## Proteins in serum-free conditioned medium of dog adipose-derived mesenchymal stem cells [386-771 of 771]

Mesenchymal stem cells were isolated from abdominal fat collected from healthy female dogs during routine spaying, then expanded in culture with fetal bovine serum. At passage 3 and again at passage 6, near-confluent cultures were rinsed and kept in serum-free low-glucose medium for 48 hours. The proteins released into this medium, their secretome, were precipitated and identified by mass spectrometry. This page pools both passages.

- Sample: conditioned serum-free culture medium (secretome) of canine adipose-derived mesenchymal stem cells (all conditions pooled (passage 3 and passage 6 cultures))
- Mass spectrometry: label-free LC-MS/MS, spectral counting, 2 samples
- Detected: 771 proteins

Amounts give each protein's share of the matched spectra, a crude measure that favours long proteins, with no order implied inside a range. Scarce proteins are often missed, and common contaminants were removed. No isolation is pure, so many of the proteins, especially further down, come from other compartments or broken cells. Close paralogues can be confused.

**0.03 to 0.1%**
gene	name
A0A8C0MMC4	Thymosin beta-4
A0A8C0N309	Actin-related protein 2/3 complex subunit 3
A0A8C0N3Q9	Proteasome subunit alpha type-6
A0A8C0N7R1	EF-hand domain-containing protein
A0A8C0NQ17	Small ribosomal subunit protein uS10
A0A8C0P039	Uncharacterized protein
A0A8C0PSJ2	Thioredoxin domain-containing protein 17
A0A8C0Q770	Stathmin
A0A8C0RER1	Tropomyosin 1
A0A8C0RIC6	Aspartyl aminopeptidase
A0A8C0RNE2	Ran-specific GTPase-activating protein
A0A8C0RWF7	Basement membrane-specific heparan sulfate proteoglycan core protein
A0A8C0SB88	Protein S100
A0A8C0T207	Tropomyosin alpha-4 chain
A0A8C0YVG8	Coronin
A0A8C0Z240	LRR binding FLII interacting protein 1
A0A8I3NBV3	Proteasome 20S subunit alpha 7
A0A8I3NCM0	Chromobox 3
ACAT2	Acetyl-CoA acetyltransferase 2
ADH5	S-(hydroxymethyl)glutathione dehydrogenase
AHSA1	Activator of 90 kDa heat shock protein ATPase homolog 1
ALDOC	Fructose-bisphosphate aldolase
ANXA5	Annexin
AP2A1	AP-2 complex subunit alpha
AP2M1	AP-2 complex subunit mu
APEX1	DNA-(apurinic or apyrimidinic site) endonuclease
APLP2	Amyloid beta precursor like protein 2
ARHGAP1	Rho GTPase activating protein 1
ATIC	Bifunctional purine biosynthesis protein ATIC
ATOX1	Copper transport protein ATOX1
ATP5F1B	ATP synthase F(1) complex catalytic subunit beta, mitochondrial
ATP6AP2	Renin receptor
BCAT1	Branched-chain-amino-acid aminotransferase
BLMH	Bleomycin hydrolase
BLVRB	Biliverdin reductase B
BPNT1	3'(2'),5'-bisphosphate nucleotidase 1
C1QTNF3	Complement C1q tumor necrosis factor-related protein 3
CAP2	Cyclase associated actin cytoskeleton regulatory protein 2
CAPN1	Calpain-1 catalytic subunit
CAPZA1	F-actin-capping protein subunit alpha
CAVIN1	Caveolae associated protein 1
CCN2	CCN family member 2
CCN3	CCN family member 3
CDC37	Hsp90 co-chaperone Cdc37
CDC42	Cell division control protein 42 homolog
CDH13	Cadherin-13
CLTB	Clathrin light chain
CNDP2	Cytosolic non-specific dipeptidase
COPB1	Coatomer subunit beta
COTL1	Coactosin-like protein
CRACD	Bifunctional phosphoribosylaminoimidazole carboxylase/phosphoribosylaminoimidazole succinocarboxamide synthetase
CRIP1	Cysteine-rich protein 1
CRYZ	Crystallin zeta
CTNNA1	Catenin alpha-1
CYB5A	Cytochrome b5
DAG1	Dystroglycan 1
DSTN	Destrin, actin depolymerizing factor
DYNC1H1	Cytoplasmic dynein 1 heavy chain 1
EDIL3	EGF-like repeat and discoidin I-like domain-containing protein 3
EHD1	EH domain-containing protein 1
EHD2	EH domain containing 2
EIF2S1	Eukaryotic translation initiation factor 2 subunit 1
EIF3B	Eukaryotic translation initiation factor 3 subunit B
EIF3J	Eukaryotic translation initiation factor 3 subunit J
EIF4B	Eukaryotic translation initiation factor 4B
EIF4G1	Eukaryotic translation initiation factor 4 gamma 1
EIF5A	Eukaryotic translation initiation factor 5A
ELN	Elastin
ELOB	Elongin-B
ENO2	phosphopyruvate hydratase
ERO1A	ERO1-like protein alpha
ESYT1	Extended synaptotagmin-1
ETF1	Eukaryotic peptide chain release factor subunit 1
FAP	Fibroblast activation protein alpha
FHL1	Four and a half LIM domains protein 1
FKBP9	peptidylprolyl isomerase
FNDC1	Fibronectin type III domain-containing protein 1
G3BP1	Ras GTPase-activating protein-binding protein 1
GALNT2	Polypeptide N-acetylgalactosaminyltransferase
GGH	folate gamma-glutamyl hydrolase
GLO1	Lactoylglutathione lyase
GLOD4	Glyoxalase domain-containing protein 4
GLUD1	Glutamate dehydrogenase 1, mitochondrial
GNS	N-acetylglucosamine-6-sulfatase
GOT1	Aspartate aminotransferase
GPS1	COP9 signalosome complex subunit 1
H1-5	H1.5 linker histone, cluster member
HMGA1	High mobility group protein HMG-I/HMG-Y
HNRNPAB	Heterogeneous nuclear ribonucleoprotein A/B
HNRNPDL	Heterogeneous nuclear ribonucleoprotein D-like
HNRNPF	Heteroous nuclear ribonucleoprotein F
HNRNPH1	Heteroous nuclear ribonucleoprotein H1
HSPB6	Heat shock protein beta-6
HYOU1	Hypoxia up-regulated protein 1
IFI30	Gamma-interferon-inducible lysosomal thiol reductase
IGFBP5	Insulin like growth factor binding protein 5
INHBA	Inhibin beta A chain
IPO7	Importin 7
ISOC1	Isochorismatase domain-containing protein 1
ITGB1	Integrin beta
ITGBL1	Integrin beta-like protein 1
ITM2B	Integral membrane protein 2
LASP1	LIM and SH3 domain protein 1
LGMN	Legumain
LOC102155886	Serum amyloid A1
LOC106559694	Glyceraldehyde-3-phosphate dehydrogenase
LOC119866711	RNA binding motif protein X-linked
LOC119868892	Transmembrane glycoprotein NMB
LOC119871403	Large ribosomal subunit protein uL22
LOC119877044	60S ribosomal protein L7a
LOC119881628	Malate dehydrogenase
LOC479795	Eukaryotic translation initiation factor 3 subunit C
LOC608314	U1 small nuclear ribonucleoprotein A
LOX	Lysyl oxidase homolog
LRRC59	Leucine-rich repeat-containing protein 59
MAN2B1	Alpha-mannosidase
MANF	Mesencephalic astrocyte derived neurotrophic factor
MFAP5	Microfibril associated protein 5
MTAP	S-methyl-5'-thioadenosine phosphorylase
MXRA5	Matrix remodeling associated 5
MYOF	Myoferlin
NACA	Nascent polypeptide associated complex subunit alpha
NAGLU	Alpha-N-acetylglucosaminidase
NANS	N-acetylneuraminate-9-phosphate synthase
NASP	Nuclear autoantigenic sperm protein
NID2	Nidogen-2
NPC2	NPC intracellular cholesterol transporter 2
NUCB2	Nucleobindin 2
OLFML3	Olfactomedin like 3
PARK7	Parkinson disease protein 7 homolog
PARVA	Parvin alpha
PCMT1	Protein-L-isoaspartate(D-aspartate) O-methyltransferase
PCNA	DNA sliding clamp PCNA
PDLIM1	PDZ and LIM domain 1
PDLIM5	PDZ and LIM domain 5
PEPD	Xaa-Pro dipeptidase
PGM2	Phosphopentomutase
PITPNB	Phosphatidylinositol transfer protein beta isoform
PLA2G7	Platelet-activating factor acetylhydrolase
PLOD1	Procollagen-lysine,2-oxoglutarate 5-dioxygenase 1
PLOD3	Procollagen-lysine,2-oxoglutarate 5-dioxygenase 3
PPP1CB	Serine/threonine-protein phosphatase PP1-beta catalytic subunit
PPP2R1A	Protein phosphatase 2 scaffold subunit Aalpha
PRMT1	type I protein arginine methyltransferase
PSMA2	Proteasome subunit alpha type
PSMA4	Proteasome subunit alpha type-4
PSMA5	Proteasome subunit alpha type
PSMB3	Proteasome subunit beta
PTMS	Parathymosin
PYGB	Alpha-1,4 glucan phosphorylase
QPCT	Glutaminyl-peptide cyclotransferase
RAB11A	Ras-related protein Rab-11A
RAB1A	Ras-related protein Rab-1A
RAB7A	Ras-related protein Rab-7a
RARRES1	Retinoic acid receptor responder 1
RARS1	Arginine--tRNA ligase, cytoplasmic
RCN1	Reticulocalbin-1
RNASET2	Ribonuclease T2
RNH1	Ribonuclease/angiogenin inhibitor 1
RNPEP	Aminopeptidase B
RPL13	60S ribosomal protein L13
RPL13A	Large ribosomal subunit protein uL13
RPL15	Large ribosomal subunit protein eL15
RPL18	Large ribosomal subunit protein eL18
RPL24	Large ribosomal subunit protein eL24
RPL27	Large ribosomal subunit protein eL27
RPL34	Large ribosomal subunit protein eL34
RPS14	Small ribosomal subunit protein uS11
RPS16	Small ribosomal subunit protein uS9
RPS18	Small ribosomal subunit protein uS13
RPS27	40S ribosomal protein S27
RPS28	Small ribosomal subunit protein eS28
S100A10	Protein S100-A10
S100A4	Protein S100-A4
SARS1	Serine--tRNA ligase, cytoplasmic
SCPEP1	Carboxypeptidase
SDF4	45 kDa calcium-binding protein
SEC31A	Protein transport protein Sec31A
SEPTIN7	Septin
SEPTIN9	Septin 9
SF3A1	Splicing factor 3A subunit 1
SF3B3	Splicing factor 3B subunit 3
SFRP2	Secreted frizzled-related protein 2
SH3BGRL3	SH3 domain-binding glutamic acid-rich-like protein
SNRPB	Small nuclear ribonucleoprotein-associated protein
SPON2	Spondin-2
SSB	La ribonucleoprotein
STX7	Syntaxin-7
SUGT1	Protein SGT1 homolog
SYNCRIP	Synaptotagmin binding cytoplasmic RNA interacting protein
THBS3	Thrombospondin-3
TPM3	Tropomyosin 3
TXNDC5	Thioredoxin domain-containing protein 5
TXNL1	Thioredoxin-like protein 1
UBA2	SUMO-activating enzyme subunit 2
UBE2L3	E2 ubiquitin-conjugating enzyme
UPP1	Uridine phosphorylase 1
USP14	Ubiquitin carboxyl-terminal hydrolase
USP5	Ubiquitin carboxyl-terminal hydrolase
VASP	Vasodilator-stimulated phosphoprotein
VPS35	Vacuolar protein sorting-associated protein 35
WFIKKN2	WAP, Kazal, immunoglobulin, Kunitz and NTR domain-containing protein 2
YWHAG	Tyrosine 3-monooxygenase/tryptophan 5-monooxygenase activation protein gamma
YWHAH	Tyrosine 3-monooxygenase/tryptophan 5-monooxygenase activation protein eta
YWHAQ	14-3-3 protein theta

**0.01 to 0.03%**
gene	protein
A0A8C0MAN8	AHNAK nucleoprotein 2
A0A8C0MVW7	Sushi repeat containing protein X-linked
A0A8C0NZR7	Fibronectin
A0A8C0P7S5	Cystatin domain-containing protein
A0A8C0QHA6	14-3-3 domain-containing protein
A0A8C0S5X0	Sorting nexin 3
A0A8C0TKG5	Tropomyosin 1
A0A8C0Z2G0	Carbonyl reductase (NADPH)
A0A8P0TIT1	Pyridoxal kinase
A0A8P0TST8	Phosphoserine phosphatase
ACBD3	Golgi resident protein GCP60
ACLY	ATP-citrate synthase
ADAMTS1	ADAM metallopeptidase with thrombospondin type 1 motif 1
AIMP1	Aminoacyl tRNA synthetase complex interacting multifunctional protein 1
AK1	Adenylate kinase isoenzyme 1
AKAP12	A-kinase anchoring protein 12
ALDH9A1	4-trimethylaminobutyraldehyde dehydrogenase
ANGPTL1	Angiopoietin like 1
ANGPTL2	Angiopoietin like 2
ANP32B	Acidic leucine-rich nuclear phosphoprotein 32 family member
AP1B1	Adaptor related protein complex 1 subunit beta 1
API5	Apoptosis inhibitor 5
APOD	Apolipoprotein D
ARF3	ARF GTPase 3
ARPC4	Actin-related protein 2/3 complex subunit 4
ARPC5	Actin-related protein 2/3 complex subunit 5
ATP5IF1	ATPase inhibitor, mitochondrial
ATP6V1A	V-type proton ATPase catalytic subunit A
B4GALT1	Beta-1,4-galactosyltransferase
BTD	Biotinidase
C1QTNF5	C1q and TNF related 5
CAPRIN1	Cell cycle associated protein 1
CCN1	CCN family member 1
CD44	CD44 antigen
CDV3	CDV3 homolog
CFB	Complement factor B
CHMP4B	Charged multivesicular body protein 4B
CNN1	Calponin
COLEC12	Collectin-12
COMP	Cartilage oligomeric matrix protein
COPE	Coatomer subunit epsilon
COPS2	COP9 signalosome complex subunit 2
COPS3	COP9 signalosome complex subunit 3
COPS4	COP9 signalosome complex subunit 4
CPPED1	Serine/threonine-protein phosphatase CPPED1
CPXM1	Probable carboxypeptidase X1
CRK	Adapter molecule crk
CRTAC1	Cartilage acidic protein 1
CTSC	Dipeptidyl peptidase 1
CTSF	Cathepsin F
CTSH	Pro-cathepsin H
CTSK	Cathepsin K
DARS1	Aspartate--tRNA ligase, cytoplasmic
DBI	Acyl-CoA-binding protein
DCTN1	Dynactin subunit 1
DCTN2	Dynactin subunit 2
DDAH2	DDAH family member 2, ADMA-independent
DDT	D-dopachrome decarboxylase
DDX17	RNA helicase
DENR	Density-regulated protein
DLST	Dihydrolipoyllysine-residue succinyltransferase component of 2-oxoglutarate dehydrogenase complex, mitochondrial
DNAJC8	DnaJ homolog subfamily C member 8
DPP7	Dipeptidyl peptidase 2
DYNC1I2	Cytoplasmic dynein 1 intermediate chain 2
EIF2A	Eukaryotic translation initiation factor 2A
EIF3D	Eukaryotic translation initiation factor 3 subunit D
EIF3E	Eukaryotic translation initiation factor 3 subunit E
EIF5	Eukaryotic translation initiation factor 5
EML2	EMAP like 2
ERP29	Endoplasmic reticulum resident protein 29
FABP5	Fatty acid binding protein 5
FAM3C	FAM3 metabolism regulating signaling molecule C
FARSA	Phenylalanine--tRNA ligase alpha subunit
FDPS	Farnesyl pyrophosphate synthase
FH	Fumarate hydratase, mitochondrial
FKBP4	peptidylprolyl isomerase
FTL	Ferritin light chain
FUCA1	Tissue alpha-L-fucosidase
GALM	Galactose mutarotase
GLB1	Beta-galactosidase
GLRX3	Glutaredoxin 3
GORASP2	Golgi reassembly stacking protein 2
GOT2	Aspartate aminotransferase
GSS	Glutathione synthetase
H1-4	H1.4 linker histone, cluster member
HGS	Hepatocyte growth factor-regulated tyrosine kinase substrate
HMGB2	High mobility group protein B2
HNRNPD	Heteroous nuclear ribonucleoprotein D like
HNRNPU	Heterogeneous nuclear ribonucleoprotein U
HYAL1	Hyaluronidase
JPT2	Jupiter microtubule associated homolog 2
KHDRBS1	KH domain-containing, RNA-binding, signal transduction-associated protein 1
KHSRP	Far upstream element-binding protein 2
KPNA3	Importin subunit alpha
KRT8	Keratin, type II cytoskeletal 8
LACTB2	Endoribonuclease LACTB2
LAMP2	Lysosome-associated membrane glycoprotein 2
LCN2	Lipocalin 2
LCP1	Lymphocyte cytosolic protein 1
LMCD1	LIM and cysteine-rich domains protein 1
LOC100685416	Spermine synthase
LOC100856570	Trifunctional purine biosynthetic protein adenosine-3
LOC106558887	Large ribosomal subunit protein uL23
LOC119864697	60S ribosomal protein L18a
LOC119868036	Ubiquitin conjugating enzyme E2 V2
LOC119875993	MARCKS-related protein
LOC119876172	Ribosomal protein S21
LOC119876468	Obg-like ATPase 1
LOC479912	Glutathione S-transferase
LOC491979	Tropomyosin 3
LOC607207	Myosin light chain 12A
LOC607817	UBC core domain-containing protein
LOC610407	Activated RNA polymerase II transcriptional coactivator p15
LOC612587	Eukaryotic translation initiation factor 2 subunit 2
MAN1A1	alpha-1,2-Mannosidase
MAN2A1	Alpha-mannosidase
MAP1LC3B	Microtubule associated protein 1 light chain 3 beta
MAPRE1	Microtubule-associated protein RP/EB family member 1
MDK	Midkine
MFAP2	Microfibril associated protein 2
MPZL1	Myelin protein zero like 1
MTHFD1	C-1-tetrahydrofolate synthase, cytoplasmic
MYG1	MYG1 exonuclease
NAP1L1	Nucleosome assembly protein 1 like 1
NAP1L4	Nucleosome assembly protein 1 like 4
NARS1	Asparagine--tRNA ligase, cytoplasmic
NBL1	Neuroblastoma suppressor of tumorigenicity 1
NSFL1C	NSFL1 cofactor p47
NUDT5	ADP-sugar pyrophosphatase
NUMA1	Nuclear mitotic apparatus protein 1
NUTF2	Nuclear transport factor 2
OAF	Out at first protein homolog
OGN	Mimecan
OXSR1	Serine/threonine-protein kinase OSR1
PAM	Peptidylglycine alpha-amidating monooxygenase
PDGFRB	Platelet-derived growth factor receptor beta
PDGFRL	Platelet-derived growth factor receptor-like protein
PFDN2	Prefoldin subunit 2
PFN2	Profilin
PPL	Periplakin
PPP3CA	Serine/threonine-protein phosphatase
PRDX5	Peroxiredoxin-5, mitochondrial
PRKCSH	Glucosidase 2 subunit beta
PRSS23	Serine protease
PSMB7	Proteasome 20S subunit beta 7
PTGDS	Prostaglandin-H2 D-isomerase
PTTG1IP	PTTG1 interacting protein
PTX3	Pentraxin-related protein PTX3
RAD23A	RAD23 homolog A, nucleotide excision repair protein
RCC2	Protein RCC2
RPL10L	Ribosomal protein L10 like
RPL22	Large ribosomal subunit protein eL22
RPL8	Large ribosomal subunit protein uL2
RPS26	40S ribosomal protein S26
SAE1	SUMO-activating enzyme subunit 1
SCP2	Sterol carrier protein 2
SEC13	Protein SEC13 homolog
SEPTIN6	Septin 6
SF1	Splicing factor 1
SF3B4	Splicing factor 3B subunit 4
SKP1	S-phase kinase-associated protein 1
SLIT3	Slit homolog 3 protein
SNRNP70	U1 small nuclear ribonucleoprotein 70 kDa
SRPX2	Sushi repeat-containing protein SRPX2
SUMO2	Small ubiquitin-related modifier
SUPT16H	FACT complex subunit
TBCA	Tubulin-specific chaperone A
TPM2	Tropomyosin 2
TUBB2A	Tubulin beta chain
TUBB6	Tubulin beta 6 class V
U2AF2	Splicing factor U2AF subunit
UBE2D3	Ubiquitin conjugating enzyme E2 D3
UBE2I	SUMO-conjugating enzyme UBC9
UBE2K	Ubiquitin-conjugating enzyme E2 K
UBQLN2	Ubiquilin 2
UCHL3	Ubiquitin carboxyl-terminal hydrolase
UFD1	Ubiquitin recognition factor in ER-associated degradation protein 1
UGGT1	UDP-glucose glycoprotein glucosyltransferase 1
VPS26A	VPS26, retromer complex component A
XPNPEP1	Xaa-Pro aminopeptidase 1
XPO1	Exportin-1